**TBRG4, FAST kinase domain-containing protein 4, Bos taurus**

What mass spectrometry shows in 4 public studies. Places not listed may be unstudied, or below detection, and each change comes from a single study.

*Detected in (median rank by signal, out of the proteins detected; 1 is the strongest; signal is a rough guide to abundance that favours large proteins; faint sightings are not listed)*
- granulosa cells [#1400 of 4100 (1 study)]
- myoblasts [#1800 of 4800 (1 study)]
- kidney [#2200 of 5200 (1 study)]
- MDBK cells (Bos taurus with Caprine alphaherpesvirus 1) [#2100 of 3100 (1 study)]
- MDBK cells [#2200 of 3100 (1 study)]